Proteome change in Mycobacterium tuberculosis H37Rv after 20 hours of nitric oxide donor DETA/NO

Nitric oxide from host macrophages damages iron–sulfur clusters, haem proteins and DNA in Mycobacterium tuberculosis. H37Rv cultures in 7H9 broth were exposed to a sub-lethal dose of the nitric oxide donor DETA/NO for 20 hours and compared with untreated cultures harvested at the same time, using label-free LC-MS/MS of whole-cell lysates.

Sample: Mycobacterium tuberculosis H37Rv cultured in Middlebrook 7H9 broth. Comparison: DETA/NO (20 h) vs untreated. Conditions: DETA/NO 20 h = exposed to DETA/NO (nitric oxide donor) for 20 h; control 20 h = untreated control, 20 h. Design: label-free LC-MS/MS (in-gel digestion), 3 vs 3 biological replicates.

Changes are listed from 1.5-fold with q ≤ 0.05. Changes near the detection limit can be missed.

Of 2379 proteins compared, 43 were higher and 69 lower in “DETA/NO 20 h” than in “control 20 h”.

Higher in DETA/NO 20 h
NADPH-dependent FMN reductase-like domain-containing protein (Rv3054c): 540×; Uncharacterized protein Rv1405c (Rv1405c): 90×; Probable transmembrane protein (Rv2617c): 30×; Hypoxic response protein 1 (hrp1): 21×; Probable oxalyl-CoA decarboxylase OxcA (oxcA): 14×; Probable conserved ATP-binding protein ABC transporter (Rv1687c): 14×; DUF2470 domain-containing protein (Rv3839): 12×; Probable oxidoreductase (Rv1050): 7.6×; Possible nitrogen fixation related protein (Rv1465): 7.1×; Isocitrate lyase (icl): 6.8×; Uncharacterized protein Rv3403c (Rv3403c): 5.1×; Methyltransferase domain-containing protein (Rv0839): 5.1×; Probable conserved ATP-binding protein ABC transporter (Rv1463): 4.9×; 2-methylcitrate synthase (prpC): 4.8×; Heat shock protein Hsp (Heat-stress-induced ribosome-binding protein A) (hsp): 4.5×; Probable cysteine desulfurase (csd): 4.4×; Possible methyltransferase (Methylase) (Rv2622): 4.4×; Iron-sulfur cluster assembly SufBD family protein Rv1461 (Rv1461): 4.2×; Protein Rv3402c (Rv3402c): 3.9×; Conserved protein (Rv0140): 3.7×; L-lysine-epsilon aminotransferase (lat): 3.4×; Type II NADH:quinone oxidoreductase Ndh (ndh): 3.2×; Iron-sulfur cluster assembly SufBD family protein Rv1462 (Rv1462): 3.1×; Polyketide synthetase MbtC (Polyketide synthase) (mbtC): 2.8×; 2-methylcitrate dehydratase (prpD): 2.8×; Conserved protein (Rv1466): 2.7×; Probable acyl-CoA dehydrogenase FadE24 (fadE24): 2.5×; Cadmium-induced protein CadI (cadI): 2.5×; Uncharacterized protein Rv0885 (Rv0885): 2.5×.
Conserved protein (Rv3463): 2.5×; Dormancy associated translation inhibitor (Rv0079): 2.3×; Probable acyl-CoA dehydrogenase FadE23 (fadE23): 2.3×; Probable component linked with the assembly of cytochrome transport transmembrane ATP-binding protein ABC transporter CydC (cydC): 2.3×; Probable fatty-acid-CoA ligase FadD7 (Fatty-acid-CoA synthetase) (Fatty-acid-CoA synthase) (fadD7): 2.3×; Probable tRNA-dihydrouridine synthase (dus): 2.3×; Ribosome hibernation promotion factor (hpf): 2.1×; Putative acyl-[acyl-carrier-protein] desaturase DesA1 (desA1): 2.1×; Probable diacyglycerol O-acyltransferase tgs1 (tgs1): 2×; Uncharacterized protein Rv3127 (Rv3127): 2×; Putative cytochrome P450 138 (cyp138): 2×; ATP-dependent 6-phosphofructokinase isozyme 2 (pfkB): 2×; Putative NAD(P)H nitroreductase acg (acg): 1.9×; Uncharacterized protein Rv2004c (Rv2004c): 1.8×.

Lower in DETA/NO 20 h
Probable ferredoxin FdxC (fdxC): 27×; Putative glutaredoxin Rv3198A (Rv3198A): 8.2×; Conserved protein (CPSA-related protein) (Rv3267): 7.7×; Esterase LipC (lipC): 6.7×; Diacylglycerol acyltransferase/mycolyltransferase Ag85C (fbpC): 6.3×; SteA-like C-terminal domain-containing protein (Rv1697): 6×; Possible conserved exported protein (Rv0309): 5.6×; Glucanase (celA1): 5.2×; Recombination protein RecR (recR): 5.1×; Probable molybdenum cofactor biosynthesis protein MoeB2 (MPT-synthase sulfurylase) (Molybdopterin synthase sulphurylase) (moeB2): 5.1×; AAA+ ATPase domain-containing protein (Rv1204c): 5×; Probable ferredoxin FdxD (fdxD): 5×; Uncharacterized protein Rv1998c (Rv1998c): 4.6×; Methyltransferase type 12 domain-containing protein (Rv2954c): 4.5×; Probable conserved membrane protein (Rv3587c): 3.9×; Peroxynitrite isomerase 1 (Rv2717c): 3.8×; Uncharacterized protein Rv2927c (Rv2927c): 3.7×; Chorismate pyruvate-lyase (Rv2949c): 3.7×; Probable esterase/lipase LipP (lipP): 3.5×; Putative inactive phenolphthiocerol synthesis polyketide synthase type I Pks15 (pks15): 3.5×; Possible type I restriction/modification system DNA methylase HsdM (M protein) (DNA methyltransferase) (hsdM): 3.3×; Cell division protein FtsZ (ftsZ): 3.3×; D-alanyl-D-alanine carboxypeptidase DacB1 (dacB1): 3.3×; Possible beta-1,3-glucanase (Rv0315): 3.3×; Steroid C26-monooxygenase (cyp125): 3.2×; Possible Inv protein (O06624): 3.2×; Probable ATP/GTP-binding protein (Rv3362c): 3.1×; Cytochrome P450 130 (cyp130): 3.1×; Quinolinate synthase (nadA): 3.1×.
Uncharacterized protein Rv2715 (Rv2715): 3.1×; Glutamate synthase [NADPH] small chain (gltD): 3×; Lipoyl synthase (lipA): 3×; Conserved protein (Rv3038c): 2.9×; Probable methyltransferase/methylase (Rv0567): 2.8×; NADH-quinone oxidoreductase subunit E (nuoE): 2.8×; NADH-quinone oxidoreductase subunit I (nuoI): 2.7×; Tyrosine recombinase XerD (xerD): 2.7×; Uncharacterized protein Rv2229c (Rv2229c): 2.7×; Alanine and proline-rich secreted protein Apa (apa): 2.7×; Probable endopeptidase Rv2190c (Rv2190c): 2.7×; Uncharacterized protein (Rv0184): 2.7×; Protein RecA (recA): 2.6×; Probable conserved transmembrane protein (Rv0528): 2.6×; Conserved protein (Rv1117): 2.5×; 2-oxoglutarate oxidoreductase subunit KorB (korB): 2.5×; 4-hydroxyphenylalkanoate adenylyltransferase (fadD29): 2.5×; Probable macrolide-transport ATP-binding protein ABC transporter (Rv1473): 2.5×; Ribonucleoside-diphosphate reductase subunit beta nrdF2 (nrdF2): 2.5×; Possible SOJ/para-related protein (Rv3213c): 2.5×; Putative cytochrome P450 126 (cyp126): 2.4×; Conserved protein (Rv3207c): 2.3×; Doxorubicin resistance ATP-binding protein DrrA (drrA): 2.3×; Inositol-3-phosphate synthase (ino1): 2.3×; NADH-quinone oxidoreductase subunit F (nuoF): 2.2×; DUF6542 domain-containing protein (Rv1111c): 2.2×; Histidinol-phosphate aminotransferase Rv2231c (Rv2231c): 2.2×; Diacylglycerol acyltransferase/mycolyltransferase Ag85A (fbpA): 2.2×; N-acetylmuramoyl-L-alanine amidase CwlM (cwlM): 2.2×.
Antitoxin VapB47 (vapB47): 2.1×; Possible glycosyl hydrolase (Rv1096): 2.1×; Phosphomethylpyrimidine synthase (thiC): 2.1×; Uncharacterized protein Rv1486c (Rv1486c): 2×; IscS-like cysteine desulfurase (iscS): 1.9×; Probable uroporphyrin-III C-methyltransferase HemD (Uroporphyrinogen III methylase) (Urogen III methylase) (SUMT) (Urogen III methylase) (UROM) (hemD): 1.8×; Probable integral membrane protein (Rv2113): 1.8×; Copper transporter MctB (mctB): 1.8×; Putative S-adenosyl-L-methionine-dependent methyltransferase Rv3399 (Rv3399): 1.8×; Probable enoyl-CoA hydratase EchA10 (Enoyl hydrase) (Unsaturated acyl-CoA hydratase) (Crotonase) (echA10): 1.8×; ATP-dependent Clp protease ATP-binding subunit ClpX (clpX): 1.7×.

Several themes stand out among the increases. The SUF iron–sulfur cluster assembly proteins (Rv1461–Rv1466, Csd) and the mycobactin siderophore enzyme MbtC rise, consistent with damaged iron–sulfur proteins and iron demand. The glyoxylate and methylcitrate cycle enzymes isocitrate lyase, PrpC and PrpD and the NADH dehydrogenase Ndh also increase, while ferredoxins FdxC and FdxD fall. Some decreases, such as FtsZ and Rv3267, arise mainly because these proteins rose in the untreated culture at 20 hours rather than dropping in treated cells.